# Metabolites identified in a cell pellet extract of the cyanobacterium Trichormus variabilis ATCC 29413

Trichormus variabilis ATCC 29413, formerly Anabaena variabilis, is a filamentous, heterocyst-forming, nitrogen-fixing cyanobacterium. Cells from culture were pelleted, extracted and analysed by reversed-phase LC-MS/MS. This was part of a screen for compounds that bind the protease chymotrypsin. Identifications are spectral library matches.

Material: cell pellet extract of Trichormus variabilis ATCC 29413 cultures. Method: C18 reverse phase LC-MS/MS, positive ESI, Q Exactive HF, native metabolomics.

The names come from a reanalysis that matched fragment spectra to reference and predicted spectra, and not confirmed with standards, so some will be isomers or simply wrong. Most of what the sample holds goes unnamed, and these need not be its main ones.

Arginine; Canthaxanthin; Dihydroactinidiolide; Dihydrobiopterin; Ergothioneine; gamma-Glutamylmethionine; Glu-Tyr; Lumichrome; Methionine; N6-Succinyladenosine.

Canthaxanthin is a keto-carotenoid that heterocyst-forming cyanobacteria such as this species produce. Its presence, together with the carotenoid cleavage product dihydroactinidiolide, reflects the organism's pigments.